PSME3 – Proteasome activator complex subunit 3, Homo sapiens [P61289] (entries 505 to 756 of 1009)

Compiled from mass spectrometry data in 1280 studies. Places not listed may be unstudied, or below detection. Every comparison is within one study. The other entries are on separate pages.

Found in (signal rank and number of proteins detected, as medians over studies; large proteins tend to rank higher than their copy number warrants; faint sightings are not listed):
• vertebra bone marrow; rank 1500 of 5400 (1 study)
• synovial fibroblasts; rank 1300 of 4100 (2 studies, 610 to 1900)
• NIH:OVCAR-3 cells; rank 1400 of 4900 (1 study)
• internal thoracic artery endothelial cells; rank 1100 of 3000 (1 study)
• head and neck squamous cell carcinoma tumor; rank 1900 of 9200 (1 study)
• bone marrow leukemic blasts; rank 950 of 2200 (1 study)
• HaCaT cells (Homo sapiens with Human alphaherpesvirus 1); rank 1500 of 5800 (1 study)
• ERα-CALUX cells; rank 1400 of 4700 (1 study)
• OVSAHO cells; rank 1400 of 5000 (1 study)
• monocytes; rank 1200 of 3400 (2 studies)
• induced regulatory T cells; rank 1200 of 3500 (1 study)
• cerebral organoids; rank 1500 of 5400 (9 studies, middle half 830 to 1900)
• prostate tumor xenograft; rank 800 of 1500 (1 study)
• coronary artery smooth muscle cells; rank 1200 of 3600 (2 studies, 1100 to 1400)
• iPSC-derived cardiac cells; rank 1700 of 6800 (1 study)
• SiHa cells (Homo sapiens with Human papillomavirus type 16); rank 1300 of 3900 (1 study)
• bronchial epithelial cells (Homo sapiens with Severe acute respiratory syndrome-related coronavirus); rank 1500 of 5400 (1 study)
• peripheral blood leukemia cells; rank 1600 of 5600 (3 studies, 1500 to 1700)
• colorectal tumor; rank 1300 of 4000 (5 studies, 1100 to 1800)
• lung; rank 1600 of 5800 (5 studies, 1300 to 3900)
• jejunal mucosa; rank 1700 of 6400 (1 study)
• HPAC cells; rank 1000 of 2400 (3 studies, 760 to 1200)
• Huh7 cells (Homo sapiens with Poliovirus); rank 890 of 1800 (1 study)
• breast tumor; rank 1400 of 4100 (7 studies, 740 to 3000)
• gastric tumor tissue immune cells; rank 860 of 1600 (1 study)
• bone marrow mesenchymal stem cells; rank 1300 of 4000 (3 studies, 970 to 1900)
• H1688 cells; rank 1000 of 2200 (1 study)
• pancreas; rank 1700 of 6200 (3 studies, 1300 to 1900)
• kidney organoids; rank 1300 of 3800 (2 studies, 1100 to 1600)
• WaGa cells (Homo sapiens with Merkel cell polyomavirus); rank 1400 of 4200 (1 study)
• iPSC-derived astrocytes (Homo sapiens with JC polyomavirus); rank 1900 of 7600 (1 study)
• osteosarcoma cells; rank 1800 of 7100 (1 study)
• bone marrow mesenchymal stromal cells; rank 1500 of 4800 (2 studies, 1200 to 1800)
• peripheral blood AML blasts; rank 1600 of 5500 (1 study)
• adipose-derived stem cells; rank 1200 of 3100 (1 study)
• tonsil; rank 1300 of 3600 (2 studies, 1200 to 1400)
• kidney; rank 1400 of 4200 (4 studies, 1400 to 2000)
• dental pulp stem cells; rank 1500 of 4400 (1 study)
• urothelial cells (Homo sapiens with BK polyomavirus); rank 1900 of 7500 (1 study)
• NUGC-4 cells; rank 1100 of 2300 (1 study)
• KGN cells; rank 1400 of 4100 (3 studies, 750 to 1600)
• skull bone marrow; rank 1500 of 4300 (1 study)
• differentiated SH-SY5Y cells; rank 810 of 1300 (1 study)
• dermal fibroblasts; rank 1600 of 5300 (10 studies, middle half 1200 to 2000)
• colon organoids; rank 1300 of 3300 (3 studies, 890 to 1500)
• mature monocyte-derived dendritic cells (Homo sapiens with human herpesvirus 2); rank 1400 of 3800 (1 study)
• bone marrow; rank 1400 of 3800 (2 studies, 840 to 2000)
• iPSC-derived endothelial cells; rank 1900 of 6700 (1 study)
• induced hepatocytes; rank 1700 of 5900 (1 study)
• UPMD2 cells; rank 1300 of 3200 (1 study)
• astrocytes; rank 1400 of 4000 (3 studies, 240 to 1500)
• glioblastoma stem cells; rank 1200 of 2900 (2 studies, 770 to 1700)
• N/TERT-1 keratinocytes; rank 1900 of 6900 (1 study)
• HFE145 cells; rank 1100 of 2400 (1 study)
• pancreatic tumor; rank 2100 of 8200 (2 studies, 2000 to 2200)
• Capan-2 cells; rank 1100 of 2400 (3 studies, 1000 to 1200)
• occipital cortex; rank 1400 of 3800 (1 study)
• CD4+ CAR-T cells; rank 1700 of 5100 (1 study)
• pelvis; rank 1700 of 5400 (1 study)
• CD34+ bone marrow cells; rank 1500 of 4100 (1 study)
• lung tumor; rank 1600 of 4700 (5 studies, 1400 to 2100)
• tumor interstitial fluid; rank 1100 of 2200 (1 study)
• urothelial cells; rank 2000 of 7500 (1 study)
• induced neurons; rank 1800 of 5900 (5 studies, 1000 to 2300)
• skeletal muscle myotubes; rank 1400 of 3400 (2 studies, 1300 to 1400)
• HCA2 fibroblasts; rank 1000 of 2000 (1 study)
• Hs 766T cells; rank 1200 of 2400 (2 studies, 1100 to 1200)
• aortic smooth muscle cells; rank 1700 of 5300 (1 study)
• CuFi-5 cells; rank 1400 of 3700 (1 study)
• PANC-1 and stellate cell co-culture; rank 1100 of 2000 (1 study)
• neural stem cell spheroids; rank 1200 of 2600 (1 study)
• iPSC-derived neural cells; rank 2200 of 8300 (1 study)
• pancreatic ductal adenocarcinoma cells; rank 910 of 1400 (1 study)
• Huh7 cells (Homo sapiens with MERS coronavirus); rank 2000 of 6900 (1 study)
• monocyte-derived macrophages; rank 1700 of 5000 (8 studies, middle half 1000 to 1800)
• esophageal epithelium; rank 1200 of 2500 (1 study)
• SiHa cells; rank 920 of 1400 (1 study)
• colorectal adenoma; rank 1700 of 5200 (2 studies, 870 to 2600)
• vertebra; rank 1800 of 5700 (1 study)
• PeTa cells; rank 1500 of 3700 (1 study)
• myoblasts; rank 1300 of 2700 (2 studies, 820 to 1700)
• ascending colon; rank 1200 of 2300 (1 study)
• skin fibroblasts; rank 1600 of 4100 (9 studies, middle half 1500 to 1900)
• osteoblasts; rank 2100 of 7100 (1 study)
• olfactory neuroepithelial cells; rank 1400 of 2900 (1 study)
• colon goblet cells; rank 2100 of 6800 (1 study)
• 2-cell embryo; rank 2000 of 6100 (1 study)
• CaOV3 cells; rank 1800 of 5000 (1 study)
• monocyte-derived mature dendritic cells; rank 1600 of 3900 (1 study)
• CD8+ T cell clones; rank 1300 of 2800 (1 study)
• CHME3 cells; rank 1600 of 3800 (1 study)
• breast; rank 2000 of 5900 (3 studies, 580 to 3800)
• frontal lobe; rank 1400 of 3000 (1 study)
• iPSC-derived astrocytes; rank 2100 of 6800 (4 studies, 1100 to 4000)
• cortical organoids; rank 1800 of 4900 (4 studies, 1600 to 2400)
• granulosa cells; rank 1600 of 4000 (4 studies, 1500 to 1800)
• monocyte-derived mature dendritic cells (Homo sapiens with Human alphaherpesvirus 2); rank 1600 of 3900 (1 study)
• femoral artery; rank 1600 of 3600 (1 study)
• monocyte-derived mature dendritic cells (Homo sapiens with Human alphaherpesvirus 1); rank 1600 of 3900 (1 study)
• PEO1 cells; rank 2000 of 6300 (1 study)
• mature monocyte-derived dendritic cells; rank 1600 of 3800 (1 study)
• OV231 cells; rank 2200 of 7200 (1 study)
• articular chondrocytes; rank 2200 of 7200 (1 study)
• KURAMOCHI cells; rank 1900 of 5100 (1 study)
• MAST109 cells; rank 2400 of 8700 (1 study)
• placenta; rank 1000 of 1600 (1 study)
• oral squamous cell carcinoma tissue; rank 1100 of 1700 (1 study)
• nasal mucosa; rank 1700 of 4000 (1 study)
• Tig120 fibroblasts; rank 1600 of 3500 (1 study)
• epithelial cells; rank 1400 of 2900 (1 study)
• THP-1 macrophages (Homo sapiens with Vaccinia virus); rank 2300 of 7200 (1 study)
• neuroepithelial stem cells; rank 1500 of 3200 (1 study)
• Huh7 cells (Homo sapiens with Dengue virus); rank 1100 of 1800 (1 study)
• melanoma tumor; rank 1400 of 2700 (1 study)
• monocyte-derived dendritic cells; rank 1200 of 2100 (1 study)
• gingival crevicular fluid (Homo sapiens with microbial community); rank 1300 of 2500 (1 study)
• midbrain organoids; rank 2200 of 6300 (1 study)
• brown adipocytes; rank 1500 of 3100 (1 study)
• NCI-H838 cells; rank 1500 of 3100 (1 study)
• sperm; rank 1700 of 3800 (4 studies, 850 to 4100)
• umbilical cord blood; rank 1300 of 2200 (1 study)
• HFFF-TERT fibroblasts (Homo sapiens with Human betaherpesvirus 5); rank 2300 of 7000 (2 studies, 2000 to 2600)
• CFPAC-1 cells; rank 1300 of 2100 (1 study)
• H1792 cells; rank 1500 of 2900 (1 study)
• C3A cells; rank 1600 of 3400 (1 study)
• choroid plexus organoids; rank 2200 of 6300 (1 study)
• exocrine pancreas; rank 2100 of 5800 (2 studies, 1600 to 2600)
• CD4+CCR6+ T cells; rank 2000 of 5000 (1 study)
• pancreatic tumor epithelium; rank 1600 of 3200 (1 study)
• skull; rank 2000 of 5100 (1 study)
• liver spheroids; rank 2200 of 5900 (1 study)
• peripheral blood mononuclear cells; rank 2200 of 6100 (4 studies, 1800 to 3200)
• macrophages; rank 1700 of 3600 (2 studies, 1600 to 1800)
• brain organoids (Homo sapiens with Oropouche virus); rank 2100 of 5200 (1 study)
• UPMM3 cells; rank 1600 of 3200 (1 study)
• colon mucosa; rank 1900 of 4600 (2 studies, 1600 to 2200)
• BT12 cells; rank 1400 of 2400 (1 study)
• K029A cells; rank 2300 of 6600 (1 study)
• cardiac microtissue; rank 1600 of 3300 (1 study)
• ovarian carcinoma; rank 1900 of 4400 (1 study)
• Mast97 cells; rank 2700 of 8700 (1 study)
• skin; rank 1800 of 3700 (7 studies, 670 to 2200)
• chronic lymphocytic leukemia cells; rank 1800 of 3800 (3 studies, 1600 to 2600)
• myospheres; rank 1400 of 2500 (1 study)
• pancreatic neuroendocrine neoplasm; rank 2400 of 7000 (1 study)
• myoblasts (Homo sapiens with Zika virus); rank 1700 of 3300 (1 study)
• jejunal enterocytes; rank 2300 of 6200 (1 study)
• D283 Med cells; rank 2900 of 9600 (1 study)
• medulloblastoma; rank 2600 of 7700 (2 studies, 2100 to 3000)
• endometrium; rank 1900 of 4000 (1 study)
• stem cell-derived cardiomyocyte aggregates; rank 1900 of 4000 (1 study)
• HepaRG cells; rank 1400 of 2200 (3 studies, 1000 to 1600)
• neutrophils; rank 1700 of 3200 (3 studies, 1600 to 1800)
• iPSC-derived midbrain dopaminergic neurons; rank 2500 of 6800 (2 studies, 1900 to 3100)
• cardiac fibroblasts; rank 1700 of 3200 (2 studies, 1200 to 2200)
• high-grade glioma; rank 1400 of 2300 (1 study)
• iPSC-derived retinal pigment epithelium; rank 2600 of 7600 (1 study)
• bone marrow plasma cells; rank 2100 of 4900 (2 studies, 1600 to 2600)
• SW1990 cells; rank 2600 of 7000 (1 study)
• memory T cells; rank 2300 of 5500 (1 study)
• nasal epithelium ALI culture (Homo sapiens with Severe acute respiratory syndrome coronavirus 2); rank 2000 of 4300 (1 study)
• cultured adipocytes; rank 2400 of 6000 (1 study)
• mesangial cells; rank 2500 of 6800 (1 study)
• nasal epithelium ALI culture; rank 2000 of 4300 (1 study)
• cardiac organoids; rank 2200 of 5200 (2 studies, 2100 to 2400)
• cartilage chondrocytes; rank 1700 of 3100 (1 study)
• WI-38 cells; rank 1600 of 2500 (1 study)
• SEM cells; rank 2800 of 8100 (1 study)
• skin tumor; rank 2500 of 6500 (1 study)
• colon; rank 2100 of 4400 (3 studies, 1300 to 2400)
• HFFF2 cells; rank 2600 of 6700 (1 study)
• skin-derived mast cells; rank 2000 of 4100 (1 study)
• cortical neurons; rank 1500 of 2200 (1 study)
• pluripotent stem cell-derived neurons; rank 2100 of 4100 (1 study)
• naive T cells; rank 2400 of 5400 (1 study)
• primary hepatocytes; rank 2400 of 5400 (2 studies, 2100 to 2700)
• brain; rank 2300 of 4900 (4 studies, 2000 to 3300)
• adrenal gland; rank 2700 of 6900 (2 studies, 2600 to 2900)
• pancreatic islets; rank 2300 of 4700 (3 studies, 2100 to 3300)
• ventricular zone; rank 1700 of 2600 (1 study)
• circulating osteoprogenitor cells; rank 1800 of 2900 (1 study)
• foreskin fibroblasts; rank 1800 of 3000 (3 studies, 1400 to 2500)
• medulloblastoma tumor; rank 3000 of 8300 (1 study)
• hepatocyte spheroids; rank 1900 of 3400 (2 studies, 1700 to 2200)
• iPSC-derived cardioids; rank 2300 of 4600 (1 study)
• ileum; rank 2000 of 3500 (1 study)
• testis; rank 2600 of 5700 (1 study)
• anus; rank 1700 of 2600 (1 study)
• mitral valve; rank 1800 of 3000 (1 study)
• temporal lobe; rank 2100 of 3800 (1 study)
• valve interstitial cells; rank 3000 of 7600 (1 study)
• regulatory T cells; rank 1900 of 3100 (1 study)
• tumor; rank 2700 of 6200 (1 study)
• adipocytes; rank 2100 of 3700 (2 studies, 1400 to 2800)
• UPMM2 cells; rank 1900 of 3000 (1 study)
• retinal pigment epithelium; rank 2900 of 7100 (1 study)
• pancreatic stroma; rank 2500 of 5300 (1 study)
• kidney tubulointerstitium; rank 2900 of 6800 (1 study)
• parietal cortex; rank 2100 of 3700 (1 study)
• cortical plate; rank 1800 of 2600 (1 study)
• oral squamous cell carcinoma; rank 2400 of 4600 (1 study)
• mature monocyte-derived dendritic cells (Homo sapiens with human herpesvirus 1); rank 2200 of 3800 (1 study)
• differentiated neurons; rank 2000 of 3200 (1 study)
• KCNR cells; rank 3300 of 8700 (1 study)
• HFF cells infected with parasites (Toxoplasma gondii with Homo sapiens); rank 2300 of 4000 (1 study)
• conventional CD4+ T cells; rank 2000 of 3000 (1 study)
• Purkinje cells; rank 2200 of 3400 (1 study)
• intestinal organoid monolayers (Homo sapiens with microbial community); rank 3000 of 6300 (1 study)
• heart left ventricle; rank 3100 of 6800 (2 studies)
• kidney cortex; rank 2600 of 4600 (2 studies, 2100 to 3100)
• anterior lens capsule; rank 2800 of 5500 (1 study)
• pheochromocytoma cells; rank 2300 of 3600 (1 study)
• blood neutrophils; rank 2500 of 4200 (6 studies, 1800 to 2900)
• synovial membrane; rank 3200 of 7000 (1 study)
• honeycomb cyst airway; rank 2300 of 3500 (1 study)
• hepatocytes; rank 2800 of 5100 (3 studies, 2600 to 3100)
• aortic valve; rank 2400 of 3800 (1 study)
• liver; rank 2700 of 4900 (13 studies, middle half 2100 to 3000)
• LNCaP AI cells; rank 3300 of 6700 (1 study)
• carotid atherosclerotic plaque; rank 2700 of 4400 (1 study)
• left ventricle; rank 3200 of 6200 (3 studies, 2400 to 3300)
• dentate gyrus; rank 2900 of 4900 (1 study)
• CA1 region of hippocampus; rank 3000 of 5300 (1 study)
• myocardium; rank 3200 of 6000 (1 study)
• B cells; rank 2900 of 4900 (2 studies, 1700 to 4200)
• intracellular in epithelial cells (Pseudomonas aeruginosa with Homo sapiens); rank 2800 of 4200 (1 study)
• pleura; rank 3200 of 5500 (1 study)
• right atrium; rank 3200 of 5300 (1 study)
• left atrium; rank 3300 of 5300 (1 study)
• germinal vesicle oocytes; rank 3500 of 6000 (1 study)
• hippocampus; rank 3300 of 5000 (2 studies, 3200 to 3300)
• temporal cortex; rank 3600 of 5300 (1 study)
• proximal tubular epithelial cells; rank 3900 of 6400 (1 study)
• metastatic pancreatic ductal adenocarcinoma tumor; rank 4600 of 7000 (1 study)

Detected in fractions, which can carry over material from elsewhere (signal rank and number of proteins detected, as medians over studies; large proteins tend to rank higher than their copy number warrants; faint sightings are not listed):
• IMR-90 cells, soluble fraction; rank 170 of 7100 (1 study)
• MT-2 cells, culture medium (Homo sapiens with human T-lymphotropic virus 1); rank 95 of 830 (1 study)
• HEK293F cells, cytoplasm; rank 310 of 5700 (1 study)
• HEK293F cells, nucleus; rank 360 of 5100 (1 study)
• HEK293 cells, soluble fraction; rank 330 of 4300 (1 study)
• BLaER1 cells, chromatin; rank 350 of 4800 (1 study)
• BEAS-2B cells, cytoplasm; rank 320 of 3800 (1 study)
• H1975 cells, culture medium; rank 190 of 1200 (1 study)
• U2OS cells, nucleus; rank 330 of 3100 (1 study)
• MDA-MB-231 cells, membranes; rank 390 of 4300 (1 study)
• AGS cells, extracellular vesicles (Homo sapiens with Helicobacter pylori); rank 240 of 1600 (1 study)
• Jurkat cells, extracellular vesicles; rank 400 of 3600 (1 study)
• pancreatic cancer cell lines, culture medium; rank 430 of 4100 (1 study)
• HEK293 cells, cytosol; rank 400 of 3500 (1 study)
• H522 cells, culture medium; rank 240 of 1300 (1 study)
• HEK293F cells, cytosol; rank 370 of 2900 (1 study)
• HCT116 cells, culture medium; rank 360 of 2500 (1 study)
• MDA-MB-231 cells, nucleus; rank 490 of 4600 (1 study)